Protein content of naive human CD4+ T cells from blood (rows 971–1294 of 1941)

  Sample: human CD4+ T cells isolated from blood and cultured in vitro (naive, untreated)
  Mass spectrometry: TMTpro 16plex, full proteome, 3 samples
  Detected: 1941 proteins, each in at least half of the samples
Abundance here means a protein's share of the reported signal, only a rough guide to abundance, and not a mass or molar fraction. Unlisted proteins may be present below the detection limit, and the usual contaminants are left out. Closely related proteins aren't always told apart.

LARS1 (Leucine--tRNA ligase, cytoplasmic) [Q9P2J5]: 190 ppm; CDK6 (Cyclin-dependent kinase 6) [Q00534]: 190 ppm; PRPF3 (U4/U6 small nuclear ribonucleoprotein Prp3) [O43395]: 190 ppm; TOP2B (DNA topoisomerase 2-beta) [Q02880]: 190 ppm, seen in 2 of 3; CSTF2 (Cleavage stimulation factor subunit 2) [P33240]: 190 ppm; DHX16 (Pre-mRNA-splicing factor ATP-dependent RNA helicase DHX16) [O60231]: 190 ppm, seen in 2 of 3; ITGAL (Integrin alpha-L) [P20701]: 190 ppm; PCMT1 (Protein-L-isoaspartate(D-aspartate) O-methyltransferase) [P22061]: 190 ppm; PHF6 (PHD finger protein 6) [Q8IWS0]: 190 ppm; ME2 (NAD-dependent malic enzyme, mitochondrial) [P23368]: 190 ppm; CPNE1 (Copine-1) [Q99829]: 190 ppm; LRRC47 (Leucine-rich repeat-containing protein 47) [Q8N1G4]: 190 ppm, seen in 2 of 3; NUDC (Nuclear migration protein nudC) [Q9Y266]: 190 ppm; IK (Protein Red) [Q13123]: 190 ppm; ARHGAP25 (Rho GTPase-activating protein 25) [P42331]: 190 ppm; EHD4 (EH domain-containing protein 4) [Q9H223]: 190 ppm; MOB1B (MOB kinase activator 1B) [Q7L9L4]: 190 ppm; PRRC2C (Protein PRRC2C) [Q9Y520]: 190 ppm; TXNDC17 (Thioredoxin domain-containing protein 17) [Q9BRA2]: 190 ppm; AHCYL1 (S-adenosylhomocysteine hydrolase-like protein 1) [O43865]: 190 ppm; UQCRQ (Cytochrome b-c1 complex subunit 8) [O14949]: 180 ppm; PGLYRP2 (N-acetylmuramoyl-L-alanine amidase) [Q96PD5]: 180 ppm, seen in 2 of 3; ZYX (Zyxin) [Q15942]: 180 ppm; MTPN (Myotrophin) [P58546]: 180 ppm; PPP1CB (Serine/threonine-protein phosphatase PP1-beta catalytic subunit) [P62140]: 180 ppm, seen in 2 of 3.
EBNA1BP2 (Probable rRNA-processing protein EBP2) [Q99848]: 180 ppm; CPSF7 (Cleavage and polyadenylation specificity factor subunit 7) [Q8N684]: 180 ppm; PSMD12 (26S proteasome non-ATPase regulatory subunit 12) [O00232]: 180 ppm; RPS6KA3 (Ribosomal protein S6 kinase alpha-3) [P51812]: 180 ppm; TKFC (Triokinase/FMN cyclase) [Q3LXA3]: 180 ppm; UBXN1 (UBX domain-containing protein 1) [Q04323]: 180 ppm; SON (Protein SON) [P18583]: 180 ppm; C19orf53 (Leydig cell tumor 10 kDa protein homolog) [Q9UNZ5]: 180 ppm; GRHPR (Glyoxylate reductase/hydroxypyruvate reductase) [Q9UBQ7]: 180 ppm; GCN1 (Stalled ribosome sensor GCN1) [Q92616]: 180 ppm; CDC5L (Cell division cycle 5-like protein) [Q99459]: 180 ppm; GOT1 (Aspartate aminotransferase, cytoplasmic) [P17174]: 180 ppm; BIN1 (Myc box-dependent-interacting protein 1) [O00499]: 180 ppm; TRA2A (Transformer-2 protein homolog alpha) [Q13595]: 180 ppm; ADSS2 (Adenylosuccinate synthetase isozyme 2) [P30520]: 180 ppm; PSMD9 (26S proteasome non-ATPase regulatory subunit 9) [O00233]: 180 ppm; DNAJA2 (DnaJ homolog subfamily A member 2) [O60884]: 180 ppm; ATP5MF (ATP synthase F(0) complex subunit f, mitochondrial) [P56134]: 180 ppm; TMED2 (Transmembrane emp24 domain-containing protein 2) [Q15363]: 180 ppm; FUS (RNA-binding protein FUS) [P35637]: 180 ppm; ABCF2 (ATP-binding cassette sub-family F member 2) [Q9UG63]: 180 ppm; SRSF9 (Serine/arginine-rich splicing factor 9) [Q13242]: 170 ppm; GIMAP7 (GTPase IMAP family member 7) [Q8NHV1]: 170 ppm; AHSA1 (Activator of 90 kDa heat shock protein ATPase homolog 1) [O95433]: 170 ppm; SART3 (Spliceosome associated factor 3, U4/U6 recycling protein) [Q15020]: 170 ppm, seen in 2 of 3.
ACTL6A (Actin-like protein 6A) [O96019]: 170 ppm; ISG15 (Ubiquitin-like protein ISG15) [P05161]: 170 ppm; MYO18A (Unconventional myosin-XVIIIa) [Q92614]: 170 ppm, seen in 2 of 3; PHGDH (D-3-phosphoglycerate dehydrogenase) [O43175]: 170 ppm; CD2 (T-cell surface antigen CD2) [P06729]: 170 ppm; PES1 (Pescadillo homolog) [O00541]: 170 ppm; FAM120A (Constitutive coactivator of PPAR-gamma-like protein 1) [Q9NZB2]: 170 ppm; EIF5 (Eukaryotic translation initiation factor 5) [P55010]: 170 ppm; TMED9 (Transmembrane emp24 domain-containing protein 9) [Q9BVK6]: 170 ppm; ATP5ME (ATP synthase F(0) complex subunit e, mitochondrial) [P56385]: 170 ppm; DDX19B (ATP-dependent RNA helicase DDX19B) [Q9UMR2]: 170 ppm; AFM (Afamin) [P43652]: 170 ppm, seen in 2 of 3; DCTN2 (Dynactin subunit 2) [Q13561]: 170 ppm; PDS5B (Sister chromatid cohesion protein PDS5 homolog B) [Q9NTI5]: 170 ppm; COX5B (Cytochrome c oxidase subunit 5B, mitochondrial) [P10606]: 170 ppm, seen in 2 of 3; CYB5R3 (NADH-cytochrome b5 reductase 3) [P00387]: 170 ppm; S100A11 (Protein S100-A11) [P31949]: 170 ppm; NACA (Nascent polypeptide-associated complex subunit alpha, muscle-specific form) [E9PAV3]: 170 ppm; CCDC86 (Coiled-coil domain-containing protein 86) [Q9H6F5]: 170 ppm; WASF2 (Actin-binding protein WASF2) [Q9Y6W5]: 170 ppm; RBM17 (Splicing factor 45) [Q96I25]: 170 ppm; NCBP2 (Nuclear cap-binding protein subunit 2) [P52298]: 170 ppm; HMOX2 (Heme oxygenase 2) [P30519]: 170 ppm; MTDH (Protein LYRIC) [Q86UE4]: 170 ppm; RPRD1B (Regulation of nuclear pre-mRNA domain-containing protein 1B) [Q9NQG5]: 170 ppm.
LSM4 (U6 snRNA-associated Sm-like protein LSm4) [Q9Y4Z0]: 160 ppm; RGS10 (Regulator of G-protein signaling 10) [O43665]: 160 ppm; UCHL5 (Ubiquitin carboxyl-terminal hydrolase isozyme L5) [Q9Y5K5]: 160 ppm; HSPB1 (Heat shock protein beta-1) [P04792]: 160 ppm; PGLS (6-phosphogluconolactonase) [O95336]: 160 ppm; EIF1AX (Eukaryotic translation initiation factor 1A, X-chromosomal) [P47813]: 160 ppm; BPNT1 (3'(2'),5'-bisphosphate nucleotidase 1) [O95861]: 160 ppm; GIMAP5 (GTPase IMAP family member 5) [Q96F15]: 160 ppm; ADRM1 (Proteasomal ubiquitin receptor ADRM1) [Q16186]: 160 ppm; ZRANB2 (Zinc finger Ran-binding domain-containing protein 2) [O95218]: 160 ppm; KTN1 (Kinectin) [Q86UP2]: 160 ppm; NUCB1 (Nucleobindin-1) [Q02818]: 160 ppm, seen in 2 of 3; TIA1 (Cytotoxic granule associated RNA binding protein TIA1) [P31483]: 160 ppm; CBX5 (Chromobox protein homolog 5) [P45973]: 160 ppm; RPA2 (Replication protein A 32 kDa subunit) [P15927]: 160 ppm; PIN1 (Peptidyl-prolyl cis-trans isomerase NIMA-interacting 1) [Q13526]: 160 ppm; FTSJ3 (pre-rRNA 2'-O-ribose RNA methyltransferase FTSJ3) [Q8IY81]: 160 ppm; TARDBP (TAR DNA-binding protein 43) [Q13148]: 160 ppm, seen in 2 of 3; FDFT1 (Squalene synthase) [P37268]: 160 ppm; SNX6 (Sorting nexin-6) [Q9UNH7]: 160 ppm; TXNRD1 (Thioredoxin reductase 1, cytoplasmic) [Q16881]: 160 ppm; MTHFD1L (Monofunctional C1-tetrahydrofolate synthase, mitochondrial) [Q6UB35]: 160 ppm; DAZAP1 (DAZ-associated protein 1) [Q96EP5]: 160 ppm; OGFR (Opioid growth factor receptor) [Q9NZT2]: 160 ppm, seen in 2 of 3; RPIA (Ribose-5-phosphate isomerase) [P49247]: 160 ppm.
RPS6KA1 (Ribosomal protein S6 kinase alpha-1) [Q15418]: 160 ppm; PSMB9 (Proteasome subunit beta type-9) [P28065]: 150 ppm; GLRX3 (Glutaredoxin-3) [O76003]: 150 ppm; PPA2 (Inorganic pyrophosphatase 2, mitochondrial) [Q9H2U2]: 150 ppm; IQGAP2 (Ras GTPase-activating-like protein IQGAP2) [Q13576]: 150 ppm; NOC2L (Nucleolar complex protein 2 homolog) [Q9Y3T9]: 150 ppm; NCKAP1L (Nck-associated protein 1-like) [P55160]: 150 ppm; BLVRA (Biliverdin reductase A) [P53004]: 150 ppm; SLIRP (SRA stem-loop-interacting RNA-binding protein, mitochondrial) [Q9GZT3]: 150 ppm; SLC2A3 (Solute carrier family 2, facilitated glucose transporter member 3) [P11169]: 150 ppm; PMPCA (Mitochondrial-processing peptidase subunit alpha) [Q10713]: 150 ppm; TCAF2 (TRPM8 channel-associated factor 2) [A6NFQ2]: 150 ppm; LYPLA1 (Acyl-protein thioesterase 1) [O75608]: 150 ppm; IKZF3 (Zinc finger protein Aiolos) [Q9UKT9]: 150 ppm; QARS1 (Glutamine--tRNA ligase) [P47897]: 150 ppm; GFPT1 (Glutamine--fructose-6-phosphate aminotransferase [isomerizing] 1) [Q06210]: 150 ppm; FTH1 (Ferritin heavy chain) [P02794]: 150 ppm; SH3BP1 (SH3 domain-binding protein 1) [Q9Y3L3]: 150 ppm; CISD2 (CDGSH iron-sulfur domain-containing protein 2) [Q8N5K1]: 150 ppm; RAD23A (UV excision repair protein RAD23 homolog A) [P54725]: 150 ppm; CTPS1 (CTP synthase 1) [P17812]: 150 ppm; NSDHL (Sterol-4-alpha-carboxylate 3-dehydrogenase, decarboxylating) [Q15738]: 150 ppm; RAE1 (mRNA export factor RAE1) [P78406]: 150 ppm; EIF6 (Eukaryotic translation initiation factor 6) [P56537]: 150 ppm; RTRAF (RNA transcription, translation and transport factor protein) [Q9Y224]: 150 ppm.
EIF2AK2 (Interferon-induced, double-stranded RNA-activated protein kinase) [P19525]: 150 ppm; PABPN1 (Polyadenylate-binding protein 2) [Q86U42]: 150 ppm; MTHFD2 (Bifunctional methylenetetrahydrofolate dehydrogenase/cyclohydrolase, mitochondrial) [P13995]: 150 ppm; STK4 (Serine/threonine-protein kinase 4) [Q13043]: 150 ppm; GABPA (GA-binding protein alpha chain) [Q06546]: 150 ppm; PSME3 (Proteasome activator complex subunit 3) [P61289]: 150 ppm; GMFB (Glia maturation factor beta) [P60983]: 150 ppm, seen in 2 of 3; PTPN1 (Tyrosine-protein phosphatase non-receptor type 1) [P18031]: 150 ppm; ADD3 (Gamma-adducin) [Q9UEY8]: 150 ppm, seen in 2 of 3; SBDS (Ribosome maturation protein SBDS) [Q9Y3A5]: 150 ppm; CCDC124 (Coiled-coil domain-containing protein 124) [Q96CT7]: 150 ppm; CLPP (ATP-dependent Clp protease proteolytic subunit, mitochondrial) [Q16740]: 140 ppm; CLTB (Clathrin light chain B) [P09497]: 140 ppm; PRKCB (Protein kinase C beta type) [P05771]: 140 ppm; UFD1 (Ubiquitin recognition factor in ER-associated degradation protein 1) [Q92890]: 140 ppm; PPP2CA (Serine/threonine-protein phosphatase 2A catalytic subunit alpha isoform) [P67775]: 140 ppm; VPS4A (Vacuolar protein sorting-associated protein 4A) [Q9UN37]: 140 ppm, seen in 2 of 3; PGRMC2 (Membrane-associated progesterone receptor component 2) [O15173]: 140 ppm; UBA6 (Ubiquitin-like modifier-activating enzyme 6) [A0AVT1]: 140 ppm; RRP1B (Ribosomal RNA processing protein 1 homolog B) [Q14684]: 140 ppm; CAMK2D (Calcium/calmodulin-dependent protein kinase type II subunit delta) [Q13557]: 140 ppm; CDV3 (Protein CDV3 homolog) [Q9UKY7]: 140 ppm; IPO5 (Importin-5) [O00410]: 140 ppm; SATB1 (DNA-binding protein SATB1) [Q01826]: 140 ppm; RRM1 (Ribonucleoside-diphosphate reductase large subunit) [P23921]: 140 ppm.
DNM1L (Dynamin-1-like protein) [O00429]: 140 ppm; FAM162A (Protein FAM162A) [Q96A26]: 140 ppm; GRSF1 (G-rich sequence factor 1) [Q12849]: 140 ppm; HDAC2 (Histone deacetylase 2) [Q92769]: 140 ppm; MRPL12 (Large ribosomal subunit protein bL12m) [P52815]: 140 ppm; BUD31 (Protein BUD31 homolog) [P41223]: 140 ppm; MFAP1 (Microfibrillar-associated protein 1) [P55081]: 140 ppm; G3BP2 (Ras GTPase-activating protein-binding protein 2) [Q9UN86]: 140 ppm; PFDN2 (Prefoldin subunit 2) [Q9UHV9]: 140 ppm; LARP1 (La-related protein 1) [Q6PKG0]: 140 ppm; PCK2 (Phosphoenolpyruvate carboxykinase [GTP], mitochondrial) [Q16822]: 140 ppm; PPP1R10 (Serine/threonine-protein phosphatase 1 regulatory subunit 10) [Q96QC0]: 140 ppm, seen in 2 of 3; OLA1 (Obg-like ATPase 1) [Q9NTK5]: 140 ppm; HUWE1 (E3 ubiquitin-protein ligase HUWE1) [Q7Z6Z7]: 140 ppm; LGALS1 (Galectin-1) [P09382]: 140 ppm; SPN (Leukosialin) [P16150]: 140 ppm; DDX47 (Probable ATP-dependent RNA helicase DDX47) [Q9H0S4]: 140 ppm; DEF6 (Differentially expressed in FDCP 6 homolog) [Q9H4E7]: 140 ppm; PSMD3 (26S proteasome non-ATPase regulatory subunit 3) [O43242]: 140 ppm; DNAJC9 (DnaJ homolog subfamily C member 9) [Q8WXX5]: 140 ppm; CLUH (Clustered mitochondria protein homolog) [O75153]: 140 ppm; LIMA1 (LIM domain and actin-binding protein 1) [Q9UHB6]: 140 ppm; AKR7A2 (Aflatoxin B1 aldehyde reductase member 2) [O43488]: 140 ppm; LSM3 (U6 snRNA-associated Sm-like protein LSm3) [P62310]: 140 ppm; BANF1 (Barrier-to-autointegration factor) [O75531]: 140 ppm.
SNRNP40 (U5 small nuclear ribonucleoprotein 40 kDa protein) [Q96DI7]: 140 ppm; NDUFA2 (NADH dehydrogenase [ubiquinone] 1 alpha subcomplex subunit 2) [O43678]: 130 ppm; NDUFV2 (NADH dehydrogenase [ubiquinone] flavoprotein 2, mitochondrial) [P19404]: 130 ppm; SPCS3 (Signal peptidase complex subunit 3) [P61009]: 130 ppm; SNRPF (Small nuclear ribonucleoprotein F) [P62306]: 130 ppm; NUDT21 (Cleavage and polyadenylation specificity factor subunit 5) [O43809]: 130 ppm; RBM8A (RNA-binding protein 8A) [Q9Y5S9]: 130 ppm; NUP153 (Nuclear pore complex protein Nup153) [P49790]: 130 ppm; IMPA1 (Inositol monophosphatase 1) [P29218]: 130 ppm; PSMD14 (26S proteasome non-ATPase regulatory subunit 14) [O00487]: 130 ppm; SRRM1 (Serine/arginine repetitive matrix protein 1) [Q8IYB3]: 130 ppm; CSTB (Cystatin-B) [P04080]: 130 ppm; RPL36A (Large ribosomal subunit protein eL42) [P83881]: 130 ppm, seen in 2 of 3; GLRX5 (Glutaredoxin-related protein 5, mitochondrial) [Q86SX6]: 130 ppm, seen in 2 of 3; VPS4B (Vacuolar protein sorting-associated protein 4B) [O75351]: 130 ppm; GNA13 (Guanine nucleotide-binding protein subunit alpha-13) [Q14344]: 130 ppm; IARS2 (Isoleucine--tRNA ligase, mitochondrial) [Q9NSE4]: 130 ppm; ACP1 (Low molecular weight phosphotyrosine protein phosphatase) [P24666]: 130 ppm; KPNA3 (Importin subunit alpha-4) [O00505]: 130 ppm; RPLP2 (Large ribosomal subunit protein P2) [P05387]: 130 ppm; PTPRCAP (Protein tyrosine phosphatase receptor type C-associated protein) [Q14761]: 130 ppm; STT3B (Dolichyl-diphosphooligosaccharide--protein glycosyltransferase subunit STT3B) [Q8TCJ2]: 130 ppm; SEC24C (Protein transport protein Sec24C) [P53992]: 130 ppm; DHCR24 (Delta(24)-sterol reductase) [Q15392]: 130 ppm; CDK9 (Cyclin-dependent kinase 9) [P50750]: 130 ppm, seen in 2 of 3.
CHORDC1 (Cysteine and histidine-rich domain-containing protein 1) [Q9UHD1]: 130 ppm; MAPK3 (Mitogen-activated protein kinase 3) [P27361]: 130 ppm, seen in 2 of 3; RPL22L1 (Ribosomal protein eL22-like) [Q6P5R6]: 130 ppm; POLR2A (DNA-directed RNA polymerase II subunit RPB1) [P24928]: 130 ppm; NUCB2 (Nucleobindin-2) [P80303]: 130 ppm, seen in 2 of 3; GNG2 (Guanine nucleotide-binding protein G(I)/G(S)/G(O) subunit gamma-2) [P59768]: 130 ppm, seen in 2 of 3; TMED5 (Transmembrane emp24 domain-containing protein 5) [Q9Y3A6]: 130 ppm; AFG3L2 (Mitochondrial inner membrane m-AAA protease component AFG3L2) [Q9Y4W6]: 130 ppm; ARHGAP1 (Rho GTPase-activating protein 1) [Q07960]: 130 ppm; STOML2 (Stomatin-like protein 2, mitochondrial) [Q9UJZ1]: 130 ppm; SH2D1A (SH2 domain-containing protein 1A) [O60880]: 130 ppm; RAB2A (Ras-related protein Rab-2A) [P61019]: 130 ppm; VAMP8 (Vesicle-associated membrane protein 8) [Q9BV40]: 130 ppm, seen in 2 of 3; PSMA5 (Proteasome subunit alpha type-5) [P28066]: 130 ppm; METAP1 (Methionine aminopeptidase 1) [P53582]: 130 ppm; APBB1IP (Amyloid beta A4 precursor protein-binding family B member 1-interacting protein) [Q7Z5R6]: 130 ppm; EXOSC9 (Exosome complex component RRP45) [Q06265]: 130 ppm; SSR4 (Translocon-associated protein subunit delta) [P51571]: 130 ppm; NQO1 (NAD(P)H dehydrogenase [quinone] 1) [P15559]: 130 ppm; KRR1 (KRR1 small subunit processome component homolog) [Q13601]: 130 ppm; VTA1 (Vacuolar protein sorting-associated protein VTA1 homolog) [Q9NP79]: 130 ppm, seen in 2 of 3; MAPK14 (Mitogen-activated protein kinase 14) [Q16539]: 130 ppm; PAFAH1B1 (Platelet-activating factor acetylhydrolase IB subunit beta) [P43034]: 130 ppm; CYP1B1 (Cytochrome P450 1B1) [Q16678]: 130 ppm; SMCHD1 (Structural maintenance of chromosomes flexible hinge domain-containing protein 1) [A6NHR9]: 130 ppm.
PFDN1 (Prefoldin subunit 1) [O60925]: 130 ppm; GSTM1 (Glutathione S-transferase Mu 1) [P09488]: 130 ppm; PSMD8 (26S proteasome non-ATPase regulatory subunit 8) [P48556]: 120 ppm; DHX30 (ATP-dependent RNA helicase DHX30) [Q7L2E3]: 120 ppm; GNL3 (Guanine nucleotide-binding protein-like 3) [Q9BVP2]: 120 ppm; LYAR (Cell growth-regulating nucleolar protein) [Q9NX58]: 120 ppm; PPP1R7 (Protein phosphatase 1 regulatory subunit 7) [Q15435]: 120 ppm; ATP5F1D (ATP synthase F(1) complex subunit delta, mitochondrial) [P30049]: 120 ppm; EIF4G2 (Eukaryotic translation initiation factor 4 gamma 2) [P78344]: 120 ppm; HDGFL2 (Hepatoma-derived growth factor-related protein 2) [Q7Z4V5]: 120 ppm; MRPL11 (Large ribosomal subunit protein uL11m) [Q9Y3B7]: 120 ppm, seen in 2 of 3; YTHDF2 (YTH domain-containing family protein 2) [Q9Y5A9]: 120 ppm; RTN4 (Reticulon-4) [Q9NQC3]: 120 ppm; COPG1 (Coatomer subunit gamma-1) [Q9Y678]: 120 ppm; ACAT2 (Acetyl-CoA acetyltransferase, cytosolic) [Q9BWD1]: 120 ppm; CRLF3 (Cytokine receptor-like factor 3) [Q8IUI8]: 120 ppm, seen in 2 of 3; FARSA (Phenylalanine--tRNA ligase alpha subunit) [Q9Y285]: 120 ppm; DDX23 (Probable ATP-dependent RNA helicase DDX23) [Q9BUQ8]: 120 ppm; GLO1 (Lactoylglutathione lyase) [Q04760]: 120 ppm; HDAC1 (Histone deacetylase 1) [Q13547]: 120 ppm; UBL5 (Ubiquitin-like protein 5) [Q9BZL1]: 120 ppm; POLD1 (DNA polymerase delta catalytic subunit) [P28340]: 120 ppm; TMSB10 (Thymosin beta-10) [P63313]: 120 ppm; PRMT5 (Protein arginine N-methyltransferase 5) [O14744]: 120 ppm; RAD23B (UV excision repair protein RAD23 homolog B) [P54727]: 120 ppm.
PSMB6 (Proteasome subunit beta type-6) [P28072]: 120 ppm; TMEM43 (Transmembrane protein 43) [Q9BTV4]: 120 ppm, seen in 2 of 3; ETF1 (Eukaryotic peptide chain release factor subunit 1) [P62495]: 120 ppm; DDX19A (ATP-dependent RNA helicase DDX19A) [Q9NUU7]: 120 ppm; TYMS (Thymidylate synthase) [P04818]: 120 ppm; ARPC5L (Actin-related protein 2/3 complex subunit 5-like protein) [Q9BPX5]: 120 ppm; SNX12 (Sorting nexin-12) [Q9UMY4]: 120 ppm; SCAMP3 (Secretory carrier-associated membrane protein 3) [O14828]: 120 ppm, seen in 2 of 3; GRPEL1 (GrpE protein homolog 1, mitochondrial) [Q9HAV7]: 120 ppm; DRG1 (Developmentally-regulated GTP-binding protein 1) [Q9Y295]: 120 ppm; SERPINB9 (Serpin B9) [P50453]: 120 ppm; THOP1 (Thimet oligopeptidase) [P52888]: 120 ppm, seen in 2 of 3; HPRT1 (Hypoxanthine-guanine phosphoribosyltransferase) [P00492]: 120 ppm; ARGLU1 (Arginine and glutamate-rich protein 1) [Q9NWB6]: 120 ppm; RFC4 (Replication factor C subunit 4) [P35249]: 120 ppm; DTYMK (Thymidylate kinase) [P23919]: 120 ppm; PEPD (Xaa-Pro dipeptidase) [P12955]: 120 ppm, seen in 2 of 3; TRIM25 (E3 ubiquitin/ISG15 ligase TRIM25) [Q14258]: 120 ppm; EWSR1 (RNA-binding protein EWS) [Q01844]: 120 ppm; COPS4 (COP9 signalosome complex subunit 4) [Q9BT78]: 120 ppm; PRPSAP1 (Phosphoribosyl pyrophosphate synthase-associated protein 1) [Q14558]: 120 ppm, seen in 2 of 3; AP2A1 (AP-2 complex subunit alpha-1) [O95782]: 110 ppm; ZC3H14 (Zinc finger CCCH domain-containing protein 14) [Q6PJT7]: 110 ppm; PTMA (Prothymosin alpha) [P06454]: 110 ppm; UNC45A (Protein unc-45 homolog A) [Q9H3U1]: 110 ppm.
PRKACA (cAMP-dependent protein kinase catalytic subunit alpha) [P17612]: 110 ppm, seen in 2 of 3; RRP1 (Ribosomal RNA processing protein 1 homolog A) [P56182]: 110 ppm; HMGCS1 (Hydroxymethylglutaryl-CoA synthase, cytoplasmic) [Q01581]: 110 ppm; OCIAD1 (OCIA domain-containing protein 1) [Q9NX40]: 110 ppm; TIMM44 (Mitochondrial import inner membrane translocase subunit TIM44) [O43615]: 110 ppm; CHMP5 (Charged multivesicular body protein 5) [Q9NZZ3]: 110 ppm; OAS3 (2'-5'-oligoadenylate synthase 3) [Q9Y6K5]: 110 ppm; CSRP1 (Cysteine and glycine-rich protein 1) [P21291]: 110 ppm; FAM107B (Protein FAM107B) [Q9H098]: 110 ppm; YLPM1 (YLP motif-containing protein 1) [P49750]: 110 ppm; SACM1L (Phosphatidylinositol-3-phosphatase SAC1) [Q9NTJ5]: 110 ppm; DCPS (m7GpppX diphosphatase) [Q96C86]: 110 ppm; ERO1A (ERO1-like protein alpha) [Q96HE7]: 110 ppm; RAD50 (DNA repair protein RAD50) [Q92878]: 110 ppm; ADSL (Adenylosuccinate lyase) [P30566]: 110 ppm; FTL (Ferritin light chain) [P02792]: 110 ppm; WIPF1 (WAS/WASL-interacting protein family member 1) [O43516]: 110 ppm; CAPNS1 (Calpain small subunit 1) [P04632]: 110 ppm; THEMIS (Protein THEMIS) [Q8N1K5]: 110 ppm; CSNK2A2 (Casein kinase II subunit alpha') [P19784]: 110 ppm; COPS6 (COP9 signalosome complex subunit 6) [Q7L5N1]: 110 ppm; PPIG (Peptidyl-prolyl cis-trans isomerase G) [Q13427]: 110 ppm; WDR43 (WD repeat-containing protein 43) [Q15061]: 110 ppm; SRP72 (Signal recognition particle subunit SRP72) [O76094]: 110 ppm; EIF3J (Eukaryotic translation initiation factor 3 subunit J) [O75822]: 110 ppm.
REEP5 (Receptor expression-enhancing protein 5) [Q00765]: 110 ppm; CHERP (Calcium homeostasis endoplasmic reticulum protein) [Q8IWX8]: 110 ppm; CDK5RAP3 (CDK5 regulatory subunit-associated protein 3) [Q96JB5]: 110 ppm; RBM25 (RNA-binding protein 25) [P49756]: 110 ppm; CTNNBL1 (Beta-catenin-like protein 1) [Q8WYA6]: 100 ppm; POLDIP3 (Polymerase delta-interacting protein 3) [Q9BY77]: 100 ppm; TMSB4X (Thymosin beta-4) [P62328]: 100 ppm, seen in 2 of 3; HSD17B12 (Very-long-chain 3-oxoacyl-CoA reductase) [Q53GQ0]: 100 ppm; TXNDC9 (Thioredoxin domain-containing protein 9) [O14530]: 100 ppm, seen in 2 of 3; GBP5 (Guanylate-binding protein 5) [Q96PP8]: 100 ppm; XRCC1 (DNA repair protein XRCC1) [P18887]: 100 ppm; ECHS1 (Enoyl-CoA hydratase, mitochondrial) [P30084]: 100 ppm; HTATSF1 (17S U2 SnRNP complex component HTATSF1) [O43719]: 100 ppm; RUNX3 (Runt-related transcription factor 3) [Q13761]: 100 ppm; GRWD1 (Glutamate-rich WD repeat-containing protein 1) [Q9BQ67]: 100 ppm, seen in 2 of 3; NCAPH (Condensin complex subunit 2) [Q15003]: 100 ppm; CCDC47 (PAT complex subunit CCDC47) [Q96A33]: 100 ppm, seen in 2 of 3; MPHOSPH10 (U3 small nucleolar ribonucleoprotein protein MPP10) [O00566]: 100 ppm; SUCLA2 (Succinate--CoA ligase [ADP-forming] subunit beta, mitochondrial) [Q9P2R7]: 100 ppm; SMAP2 (Stromal membrane-associated protein 2) [Q8WU79]: 100 ppm; PACSIN2 (Protein kinase C and casein kinase substrate in neurons protein 2) [Q9UNF0]: 100 ppm; NUCKS1 (Nuclear ubiquitous casein and cyclin-dependent kinase substrate 1) [Q9H1E3]: 100 ppm; NAA10 (N-alpha-acetyltransferase 10) [P41227]: 100 ppm; VBP1 (Prefoldin subunit 3) [P61758]: 100 ppm.